## Sus scrofa Cysteinyl-tRNA synthetase (CARS)

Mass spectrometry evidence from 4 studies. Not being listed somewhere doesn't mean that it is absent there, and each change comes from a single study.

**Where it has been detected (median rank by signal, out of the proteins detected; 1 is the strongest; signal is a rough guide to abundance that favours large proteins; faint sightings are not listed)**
- granulosa cells — rank 1200 of 4300 (1 study)
- stomach fundus — rank 1100 of 2400 (1 study)
- left atrium — rank 1600 of 5200 (1 study)
- left ventricle — rank 1600 of 5000 (1 study)
- right atrium — rank 1700 of 5200 (1 study)
- peripheral blood mononuclear cells — rank 1300 of 2800 (1 study)
- right ventricle — rank 1800 of 5000 (1 study)
- distal colon — rank 1500 of 3200 (1 study)
- stomach pylorus — rank 1600 of 3000 (1 study)
- cecum — rank 1800 of 3500 (1 study)
- duodenum — rank 1900 of 3500 (1 study)
- ileum — rank 1900 of 3300 (1 study)
- jejunum — rank 2200 of 3500 (1 study)
- proximal colon — rank 2200 of 3500 (1 study)